2-oxoisovalerate dehydrogenase subunit beta, mitochondrial (Bckdhb), Rattus norvegicus

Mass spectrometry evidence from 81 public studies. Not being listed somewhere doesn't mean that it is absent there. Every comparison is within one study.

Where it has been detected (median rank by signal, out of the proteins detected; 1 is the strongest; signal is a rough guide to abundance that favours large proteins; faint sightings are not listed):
left ventricle [#400 of 5400 (1 study)]
right ventricle [#400 of 3200 (2 studies, 390 to 410)]
heart left ventricle [#430 of 3300 (5 studies, 380 to 730)]
heart [#400 of 2100 (13 studies, middle half 350 to 590)]
kidney tubules [#680 of 5900 (1 study)]
right atrium [#730 of 5700 (1 study)]
left atrium [#730 of 5600 (1 study)]
kidney [#630 of 4000 (6 studies, 440 to 2300)]
submandibular gland [#760 of 4700 (1 study)]
liver [#640 of 3300 (13 studies, middle half 570 to 760)]
atrial cardiomyocytes [#870 of 4400 (1 study)]
glomerulus [#1100 of 6200 (1 study)]
muscle [#640 of 1400 (1 study)]
heart ventricle [#800 of 2100 (1 study)]
plantaris muscle [#580 of 1100 (1 study)]
NR8383 cells [#1500 of 6000 (1 study)]
primary hepatocytes [#900 of 2200 (1 study)]
lateral septum [#1300 of 3800 (1 study)]
lung [#1800 of 7600 (2 studies, 1600 to 2000)]
skeletal muscle [#1000 of 2600 (2 studies, 1000 to 1100)]
bone marrow mesenchymal stromal cells [#1900 of 7300 (1 study)]
cultured neuronal cells [#1700 of 6300 (1 study)]
spinal cord [#1700 of 5500 (4 studies, 1200 to 4300)]
primitive heart tube [#2100 of 7100 (1 study)]
oligodendrocyte precursor cells [#1500 of 3400 (1 study)]
heart primordium [#2200 of 7200 (1 study)]
trigeminal ganglion [#1800 of 4800 (1 study)]
PC12 cells [#1700 of 3700 (2 studies, 1200 to 2200)]
cochlea [#1300 of 2000 (1 study)]
thymus [#1800 of 3800 (1 study)]
ovary [#1400 of 2400 (1 study)]
frontal cortex [#2300 of 5800 (2 studies, 1400 to 3200)]
cortical neurons [#2100 of 4700 (1 study)]
neurointermediate lobe of pituitary [#2700 of 7400 (2 studies)]
cerebral cortex [#2000 of 3900 (1 study)]
cardiomyocytes [#1900 of 3000 (3 studies, 750 to 2300)]
INS-1 832/13 cells [#2000 of 3200 (1 study)]
testis [#2000 of 3100 (3 studies, 1700 to 3000)]
brain [#2000 of 3000 (6 studies, 1700 to 3200)]
INS-1E cells [#3800 of 10000 (1 study)]
medial amygdala [#2600 of 4500 (1 study)]
hippocampus [#2800 of 4800 (7 studies, 2000 to 3000)]
RCS cells [#2300 of 3400 (1 study)]
medial prefrontal cortex [#2700 of 4500 (1 study)]
nucleus accumbens [#3200 of 5900 (2 studies, 3000 to 3400)]

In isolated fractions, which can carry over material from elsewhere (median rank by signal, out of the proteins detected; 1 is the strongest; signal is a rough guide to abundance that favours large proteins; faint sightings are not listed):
liver, microsomes [#610 of 5400 (1 study)]
INS-1E cells, membranes [#1900 of 9300 (1 study)]
frontal cortex, synaptosomes [#1700 of 6700 (1 study)]

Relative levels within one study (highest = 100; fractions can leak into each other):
left ventricle 100, right ventricle 93, left atrium 37, right atrium 32
liver 100, heart 88, kidney 85, skeletal muscle 26, down to testis 4
kidney 100, skeletal muscle 23, lung 11, testis 6
fractions of INS-1E cells: membranes 100, nucleus 41, whole 36

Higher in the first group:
3 days of differentiation vs undifferentiated myoblasts [membrane-enriched fraction of rat L6 myoblast cell line differentiated into myotubes]: 1.9x (n=3)
7-day myotubes vs undifferentiated myoblasts [membrane-enriched fraction of rat L6 myoblast cell line differentiated into myotubes]: 2.5x (n=3)
Torin1 vs untreated, Fam134a/b/c triple knockout [rat RCS chondrosarcoma cells]: 1.6x (n=4)

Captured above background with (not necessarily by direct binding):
AKAP2 immunoprecipitation vs control IgG [anti-AKAP2 immunoprecipitations from primary rat cardiac fibroblasts]: quantified only in AKAP2 IP (n=3)

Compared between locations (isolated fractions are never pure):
brain vs liver [Rattus norvegicus]: 3.4x lower (n=3)
cardiac fibroblasts vs cardiomyocytes [Rattus norvegicus]: 3x lower (n=3)
membrane fraction vs total lysate [Rattus norvegicus INS-1E cells]: 2.2x higher (n=3)
kidney vs lung [Rattus norvegicus]: 16x higher (n=8, technical repeats)
tubules vs glomeruli, after ex vivo perifusion [Rattus norvegicus]: 2.5x higher (n=3)
left atrium vs left ventricle [heart tissue of rats]: 2.7x lower (n=3)
liver vs brain [Rattus norvegicus]: 9x higher (n=8, technical repeats)
lung vs kidney [Rattus norvegicus]: 10x lower (n=4)
skeletal muscle vs liver, both fresh frozen [Rattus norvegicus]: 1.6x lower (n=4)
right atrium vs right ventricle [heart tissue of rats]: 2.7x lower (n=3)
skeletal muscle vs heart [Rattus norvegicus]: 2.8x lower (n=8, technical repeats)
leg muscle vs kidney [Rattus norvegicus]: 3.9x lower (n=4)
testis vs liver, both fresh frozen [Rattus norvegicus]: 8.9x lower (n=4)
testis vs kidney [Rattus norvegicus]: 16x lower (n=4)
testis vs liver [Rattus norvegicus]: 3.2x lower (n=3)